## Homo sapiens KPNA6, Importin subunit alpha-7 [O60684] (entries 1 to 266 of 798)

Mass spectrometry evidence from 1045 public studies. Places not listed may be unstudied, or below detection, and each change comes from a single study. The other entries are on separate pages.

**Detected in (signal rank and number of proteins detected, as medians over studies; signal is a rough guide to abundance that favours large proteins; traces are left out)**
- NCI-H660 cells — rank 480 of 9500 (1 study)
- PSN1 cells — rank 510 of 8900 (1 study)
- aortic smooth muscle cells — rank 550 of 5300 (1 study)
- organotypic epidermis — rank 650 of 6700 (1 study)
- blood — rank 460 of 3400 (1 study)
- brain endothelial cells — rank 760 of 8500 (1 study)
- H441 cells — rank 720 of 7600 (3 studies, 660 to 1600)
- QBI-293 cells — rank 690 of 7000 (1 study)
- NT2-D1 cells — rank 580 of 4800 (1 study)
- H460 cells — rank 710 of 6500 (1 study)
- H1299 cells — rank 760 of 7300 (3 studies, 200 to 1100)
- OECM-1 cells — rank 740 of 6700 (1 study)
- kidney endothelial cells — rank 840 of 8500 (1 study)
- pluripotent stem cells — rank 690 of 5600 (1 study)
- HUVEC-CS cells — rank 710 of 5900 (1 study)
- germinal vesicle oocytes — rank 720 of 6000 (1 study)
- HEK293 Flp-In cells — rank 860 of 8400 (1 study)
- lung endothelial cells — rank 870 of 8500 (1 study)
- RT-112 cells — rank 480 of 2600 (2 studies, 350 to 620)
- CHLA-266 cells — rank 510 of 2700 (1 study)
- cardiac endothelial cells — rank 910 of 8400 (1 study)
- liver endothelial cells — rank 910 of 8400 (1 study)
- HPAC cells — rank 780 of 6100 (1 study)
- blood outgrowth endothelial cells — rank 920 of 8300 (1 study)
- 2-cell embryo — rank 800 of 6100 (1 study)
- BJ-5ta cells — rank 830 of 6400 (1 study)
- LX-2 cells — rank 900 of 7300 (2 studies, 830 to 980)
- KURAMOCHI cells — rank 760 of 5100 (1 study)
- LPS141 cells — rank 880 of 6600 (1 study)
- lymphoma cell lines — rank 1000 of 9100 (1 study)
- EGI-1 cells — rank 830 of 5800 (1 study)
- Flp-In 293 cells — rank 960 of 7700 (1 study)
- bone marrow mesenchymal progenitor cells — rank 650 of 3500 (1 study)
- Ewing sarcoma cells — rank 1000 of 7300 (1 study)
- JHOC-5 cells — rank 980 of 6900 (2 studies, 730 to 1200)
- C-28/I2 cells — rank 740 of 3800 (1 study)
- T-REx-293 cells — rank 1000 of 7100 (2 studies, 880 to 1200)
- MDA-MB-415 cells — rank 780 of 4000 (1 study)
- cholangiocytes — rank 1100 of 7500 (1 study)
- dental pulp stem cells — rank 820 of 4400 (1 study)
- NCI-H1650 cells — rank 720 of 3300 (1 study)
- lung adenocarcinoma cells — rank 1000 of 7100 (2 studies, 1000 to 1100)
- HBEC3-KT cells — rank 850 of 4600 (1 study)
- HMC3 cells — rank 1100 of 8100 (2 studies, 930 to 1300)
- H9 embryonic stem cells — rank 850 of 4600 (1 study)
- RPE1 cells — rank 850 of 4600 (3 studies, 760 to 1100)
- LS1034 cells — rank 1100 of 7900 (1 study)
- induced pluripotent stem cells — rank 1100 of 7000 (20 studies, middle half 870 to 1600)
- kidney tubular epithelial cells — rank 1200 of 9200 (1 study)
- BEAS-2B cells — rank 920 of 5100 (2 studies, 730 to 1100)
- iPSC-derived neurons — rank 1100 of 6800 (6 studies, 700 to 2600)
- cultured cancer cells — rank 1200 of 8300 (1 study)
- LM2 cells — rank 1100 of 7400 (1 study)
- HFE cells — rank 530 of 1700 (1 study)
- endothelial colony forming cells — rank 1200 of 8300 (1 study)
- MFM223 and MDA-MB-231 cells — rank 1100 of 6900 (1 study)
- MRC-5 cells (Homo sapiens with Simian adenovirus Y25 with Severe acute respiratory syndrome coronavirus 2) — rank 1000 of 5900 (1 study)
- A431/CCKBR cells — rank 780 of 3500 (1 study)
- adipose-derived stem cells — rank 740 of 3100 (1 study)
- glioma stem cells — rank 1100 of 7000 (3 studies, 1100 to 2500)
- trophectoderm-like cells — rank 1200 of 8600 (1 study)
- A549 cells (Homo sapiens with Human adenovirus C serotype 5) — rank 1000 of 5600 (1 study)
- HD-MB03 cells — rank 880 of 4300 (2 studies, 560 to 1200)
- NALM-6 cells — rank 1200 of 8100 (1 study)
- LP-1 cells — rank 1200 of 8100 (1 study)
- DU145 cells — rank 1100 of 6200 (2 studies, 830 to 1300)
- A2780 cells — rank 1200 of 7300 (3 studies, 840 to 1200)
- MelJuSo cells — rank 970 of 5000 (2 studies, 900 to 1000)
- HEK293 cells — rank 1100 of 6000 (43 studies, middle half 770 to 1400)
- THP-1 cells (Homo sapiens with Semliki Forest virus) — rank 960 of 4900 (1 study)
- aortic endothelial cells — rank 1100 of 6100 (2 studies, 820 to 1300)
- pancreatic cancer cells — rank 1200 of 7000 (2 studies, 1000 to 1300)
- SW1990 cells — rank 1200 of 7000 (1 study)
- trophoblast stem cells — rank 1000 of 5200 (2 studies, 880 to 1100)
- SKOV3-IP1 cells — rank 1100 of 6300 (1 study)
- blastocyst — rank 1100 of 5800 (1 study)
- bladder cancer cell lines — rank 980 of 4900 (1 study)
- OVSAHO cells — rank 990 of 5000 (1 study)
- iPSC-derived dopaminergic neurons — rank 1300 of 8800 (1 study)
- A549-ACE2 cells (Homo sapiens with Severe acute respiratory syndrome coronavirus 2) — rank 1100 of 5700 (3 studies, 730 to 3800)
- OPM-2 cells — rank 1300 of 8100 (1 study)
- D283 Med cells — rank 1400 of 9600 (1 study)
- Panc-1 cells — rank 1100 of 6200 (6 studies, 1000 to 1300)
- lentoid bodies — rank 1300 of 8700 (1 study)
- iPSC-derived cardiomyocytes — rank 1100 of 6200 (5 studies, 960 to 1700)
- HBLAK cells — rank 710 of 2400 (1 study)
- EA.hy926 cells — rank 1300 of 7900 (2 studies, 820 to 1700)
- HCC1937 cells — rank 920 of 4100 (1 study)
- H4 cells — rank 1000 of 5100 (1 study)
- oocytes — rank 640 of 1900 (1 study)
- cardiac microtissue — rank 840 of 3300 (1 study)
- N/TERT keratinocytes — rank 1000 of 4700 (1 study)
- skin — rank 950 of 4200 (6 studies, 500 to 3100)
- hTERT RPE-1 cells — rank 1300 of 7800 (2 studies, 1100 to 1500)
- A375 cells — rank 1100 of 5900 (14 studies, middle half 950 to 1900)
- IGROV1 cells — rank 1100 of 5200 (1 study)
- JJN-3 cells — rank 1400 of 8400 (1 study)
- NCI-H929 cells — rank 1400 of 8500 (1 study)
- H226 cells — rank 840 of 3100 (1 study)
- meibomian gland carcinoma cells — rank 930 of 3800 (1 study)
- BT-549 cells — rank 1200 of 5900 (4 studies, 770 to 2600)
- skin organoid epidermis — rank 1300 of 7100 (1 study)
- NIH:OVCAR-3 cells — rank 1100 of 4900 (1 study)
- Huh-7 Lunet cells — rank 790 of 2700 (1 study)
- iPSC-derived midbrain progenitor cells — rank 1200 of 6700 (1 study)
- SK-N-BE(2)-C cells — rank 1100 of 4700 (1 study)
- AC16 cells — rank 1200 of 6500 (2 studies, 1100 to 1400)
- AML blasts — rank 1200 of 5800 (2 studies, 870 to 1500)
- MO3.13 cells — rank 880 of 3200 (1 study)
- gastric cancer cell lines — rank 1400 of 7500 (1 study)
- BT12 cells — rank 760 of 2400 (1 study)
- A549-ACE2 cells — rank 1200 of 5700 (3 studies, 730 to 3200)
- 2102Ep cells — rank 900 of 3200 (1 study)
- MKN cells — rank 750 of 2200 (1 study)
- mesenchymal stem cells — rank 1300 of 6300 (3 studies, 1200 to 1700)
- WPMY-1 cells — rank 890 of 3100 (1 study)
- lung tumor — rank 1200 of 5700 (4 studies, 520 to 1300)
- MEL202 R625G-DEG cells — rank 1400 of 7900 (1 study)
- HPNE cells — rank 1100 of 4900 (1 study)
- naive pluripotent stem cells — rank 1100 of 4300 (1 study)
- Tig120 fibroblasts — rank 950 of 3500 (1 study)
- brain microvascular endothelial cells — rank 1100 of 4900 (5 studies, 920 to 1800)
- VM-Cub-1 cells — rank 800 of 2400 (1 study)
- cultured breast cell line — rank 1400 of 6900 (1 study)
- cancer-associated fibroblasts — rank 1300 of 6700 (2 studies, 1200 to 1500)
- astrocytes — rank 1000 of 4000 (3 studies, 900 to 2100)
- foreskin fibroblasts — rank 1200 of 5100 (2 studies, 990 to 1400)
- A549 cells (Homo sapiens with Simian adenovirus Y25 with Severe acute respiratory syndrome coronavirus 2) — rank 1300 of 6400 (1 study)
- SNU-475 cells — rank 530 of 1000 (1 study)
- embryonic stem cells — rank 1400 of 7200 (5 studies, 1100 to 3800)
- iPS cells — rank 960 of 3400 (5 studies, 660 to 2300)
- Patu-T cells — rank 880 of 2800 (1 study)
- A673 cells — rank 1300 of 5900 (2 studies, 1000 to 1600)
- MCF7-TR cells — rank 940 of 3100 (1 study)
- A549-hACE2 cells (Homo sapiens with Severe acute respiratory syndrome coronavirus 2) — rank 1400 of 6700 (1 study)
- HCCLM3 cells — rank 1300 of 5800 (1 study)
- LM3 cells — rank 1200 of 5300 (1 study)
- HEK293T cells — rank 1300 of 5600 (39 studies, middle half 910 to 1900)
- triple-negative breast cancer cells — rank 800 of 2300 (1 study)
- CD8+ T cells — rank 910 of 2900 (1 study)
- SaOS-2 cells — rank 1400 of 7000 (1 study)
- SK-MEL-239 cells — rank 1200 of 4700 (1 study)
- LUHMES cells — rank 1200 of 4700 (2 studies)
- NCI-H2030 cells — rank 1300 of 5600 (2 studies, 1200 to 1400)
- QH cells — rank 1000 of 3500 (1 study)
- LN-229 cells — rank 910 of 2900 (1 study)
- ES-2 cells — rank 1200 of 4800 (1 study)
- keratinocytes — rank 1100 of 4000 (4 studies, 710 to 1500)
- HAP1 cells — rank 1400 of 7100 (11 studies, middle half 1200 to 2300)
- PC-3 cells — rank 1400 of 6600 (8 studies, middle half 1200 to 1500)
- A375R cells — rank 1300 of 5600 (1 study)
- OVCAR-8 cells — rank 1300 of 6000 (3 studies, 1300 to 1400)
- SK-HEP-1 cells — rank 1000 of 3600 (1 study)
- HGEK-16 gingival keratinocytes (Homo sapiens with Aggregatibacter aphrophilus with Aggregatibacter actinomycetemcomitans) — rank 990 of 3300 (1 study)
- BT-20 cells — rank 1300 of 6000 (2 studies, 860 to 1800)
- MIA PaCa-2 cells — rank 1300 of 5600 (10 studies, middle half 1000 to 1600)
- prostate cancer cells — rank 1600 of 8400 (2 studies, 1500 to 1600)
- SW1710 cells — rank 860 of 2500 (1 study)
- SK-N-SH cells (Homo sapiens with Japanese encephalitis virus) — rank 980 of 3200 (1 study)
- RPMI-8226 cells — rank 1400 of 6200 (2 studies, 1100 to 1600)
- iPSC-derived cortical neurons — rank 1300 of 5500 (2 studies, 1200 to 1400)
- ARPE-19 cells — rank 1400 of 6600 (2 studies, 1300 to 1600)
- COR-L24 cells — rank 1600 of 8500 (1 study)
- SK-MEL-2 cells — rank 1400 of 6600 (1 study)
- A549-hACE2 cells — rank 1400 of 6700 (1 study)
- SK-N-SH cells (Homo sapiens with West Nile virus) — rank 990 of 3200 (1 study)
- HGEK-16 gingival keratinocytes (Homo sapiens with Aggregatibacter aphrophilus) — rank 1000 of 3300 (1 study)
- Capan-2 cells — rank 1200 of 4900 (1 study)
- memory T cells — rank 1300 of 5500 (1 study)
- EBC-1 cells — rank 1200 of 5000 (2 studies, 1100 to 1400)
- GSC456 glioblastoma stem cells — rank 1500 of 7000 (1 study)
- endothelial cells — rank 1200 of 4300 (1 study)
- Merkel cell carcinoma xenograft tumor (Homo sapiens with Mus musculus) — rank 1800 of 11000 (1 study)
- NLF cells — rank 1100 of 3600 (1 study)
- CD4+ T cells — rank 1500 of 7700 (3 studies, 1400 to 2800)
- iPSC-derived macrophages — rank 1300 of 5300 (3 studies, 1100 to 1300)
- RD cells — rank 1600 of 7700 (2 studies, 1100 to 2000)
- peripheral blood AML blasts — rank 1300 of 5500 (1 study)
- NUGC cells — rank 840 of 2200 (1 study)
- MD55A3 cells — rank 1600 of 7700 (1 study)
- embryo — rank 610 of 1200 (1 study)
- epithelial cells — rank 950 of 2900 (1 study)
- U-87 MG cells — rank 1300 of 5200 (4 studies, 880 to 2100)
- SH-SY5Y cells — rank 1500 of 7500 (13 studies, middle half 990 to 3000)
- WaGa cells (Homo sapiens with Merkel cell polyomavirus) — rank 1200 of 4200 (1 study)
- HGEK-16 gingival keratinocytes (Homo sapiens with Aggregatibacter actinomycetemcomitans) — rank 1000 of 3300 (1 study)
- CD8+ CAR-T cells — rank 1400 of 6400 (1 study)
- placental villi (Homo sapiens with Zika virus) — rank 1000 of 3200 (1 study)
- A431 cells — rank 1400 of 6200 (4 studies, 720 to 2200)
- cardiac organoids — rank 1300 of 5200 (2 studies, 1100 to 1500)
- BJ fibroblasts — rank 910 of 2500 (1 study)
- T47D cells — rank 1300 of 4800 (7 studies, 1100 to 2800)
- valve interstitial cells — rank 1600 of 7600 (1 study)
- U251 cells — rank 1300 of 5400 (3 studies, 730 to 2300)
- MDA-MB-468 cells — rank 1400 of 6200 (4 studies, 790 to 2700)
- KM12SM cells — rank 1500 of 6700 (1 study)
- NBL-S cells — rank 1100 of 3900 (1 study)
- glioblastoma cells — rank 1500 of 6800 (4 studies, 990 to 2000)
- K562 cells — rank 1400 of 6200 (20 studies, middle half 1200 to 1700)
- SK-N-BE(2) cells — rank 1500 of 6600 (2 studies, 1400 to 1500)
- colon cancer cells — rank 1400 of 6100 (1 study)
- SGBS preadipocytes — rank 940 of 2600 (1 study)
- OE33 cells — rank 1200 of 4600 (2 studies)
- HPAF-II cells — rank 1300 of 4900 (1 study)
- neuroblastoma cells — rank 950 of 2700 (2 studies, 350 to 1600)
- ACH-3P cells — rank 940 of 2600 (1 study)
- AGS cells — rank 1300 of 5300 (3 studies, 1100 to 1400)
- iPSC-derived microglia — rank 1500 of 6500 (3 studies, 1400 to 3900)
- hESC-derived organoids — rank 1600 of 7200 (1 study)
- T-ALL cells — rank 1600 of 7500 (1 study)
- iPSC-derived astrocytes (Homo sapiens with JC polyomavirus) — rank 1600 of 7600 (1 study)
- lymphoblastoid cells — rank 1100 of 3600 (2 studies, 1000 to 1200)
- Calu-3 cells (Homo sapiens with Severe acute respiratory syndrome coronavirus 2) — rank 1600 of 7400 (4 studies, 1300 to 2200)
- neural stem cells — rank 1700 of 8400 (2 studies, 1200 to 2200)
- pleura — rank 1400 of 5500 (1 study)
- Huh7 cells (Homo sapiens with MERS coronavirus) — rank 1500 of 6900 (1 study)
- SK-N-SH cells — rank 1100 of 3300 (1 study)
- HGEK-16 gingival keratinocytes — rank 1000 of 3100 (1 study)
- SCC61 cells — rank 1100 of 3300 (1 study)
- placental villi — rank 1100 of 3200 (1 study)
- AML cells — rank 1500 of 6000 (3 studies, 1300 to 1900)
- CaOV3 cells — rank 1300 of 5000 (1 study)
- SF188 cells — rank 990 of 2800 (1 study)
- Ewing sarcoma xenograft tumors (Homo sapiens with Mus musculus) — rank 1400 of 5600 (1 study)
- skeletal muscle fibers — rank 1100 of 3200 (1 study)
- MDA-MB-231 cells — rank 1300 of 4900 (31 studies, middle half 1000 to 1700)
- HCT116 cells — rank 1500 of 6000 (25 studies, middle half 1100 to 2100)
- CHME3 cells — rank 1200 of 3800 (1 study)
- MRC-5 cells — rank 1300 of 4700 (2 studies, 1100 to 1600)
- NCI-H292 cells — rank 1500 of 6000 (1 study)
- SiHa cells — rank 730 of 1400 (1 study)
- peripheral blood leukemia cells — rank 1400 of 5600 (3 studies, 1300 to 1700)
- HL-60 cells — rank 1500 of 5700 (3 studies, 1100 to 2000)
- pancreatic stellate cells — rank 1300 of 4200 (1 study)
- HFFF-TERT fibroblasts — rank 1600 of 6900 (2 studies)
- induced neurons — rank 1700 of 7600 (3 studies, 1100 to 2400)
- umbilical vein endothelial cells — rank 1500 of 5900 (3 studies, 1300 to 1600)
- white matter — rank 1400 of 5200 (2 studies, 1200 to 1700)
- embryoid bodies — rank 1700 of 7200 (1 study)
- SK-N-BE(2) cells (Homo sapiens with Human alphaherpesvirus 3) — rank 1500 of 5600 (1 study)
- dermal fibroblasts — rank 1500 of 5700 (9 studies, middle half 1000 to 1900)
- midbrain organoids — rank 1600 of 6300 (1 study)
- LNCaP cells — rank 1500 of 6000 (7 studies, 600 to 4000)
- RH36 cells — rank 1300 of 4300 (1 study)
- RKO cells — rank 1500 of 5900 (7 studies, 790 to 3100)
- JSQ-3 cells — rank 1100 of 3300 (1 study)
- MCF-7 cells — rank 1500 of 5400 (24 studies, middle half 1000 to 2100)
- U2OS cells — rank 1600 of 6500 (14 studies, middle half 990 to 2700)
- hepatocyte spheroids — rank 1200 of 3700 (1 study)
- luminal progenitor cells — rank 1500 of 5800 (1 study)
- ocular surface — rank 800 of 1600 (1 study)
- synovial fibroblasts — rank 1600 of 6000 (1 study)
- MCF10A cells — rank 1600 of 6300 (7 studies, 1200 to 2600)
- acute myeloid leukemia cells — rank 1300 of 4300 (1 study)
- platelets — rank 1200 of 3800 (2 studies, 960 to 1500)
- liver metastasis — rank 1700 of 7000 (1 study)
- HFFF-TERT fibroblasts (Homo sapiens with Vaccinia virus) — rank 1700 of 6900 (2 studies, 1600 to 1800)
- prostate cancer organoids — rank 1700 of 7100 (1 study)
- SCaBER cells — rank 1500 of 5400 (1 study)
- patient-derived glioblastoma cells — rank 1300 of 4100 (1 study)
- RMG-1 cells — rank 1000 of 2500 (1 study)
- N/TERT-1 keratinocytes — rank 1700 of 6900 (1 study)
- KM12L4a cells — rank 1500 of 5600 (1 study)
- DKFZ-BT66 cells — rank 1600 of 5700 (1 study)
- tumor pericytes — rank 1500 of 5600 (1 study)
- skin fibroblasts — rank 1400 of 4400 (5 studies, 570 to 1800)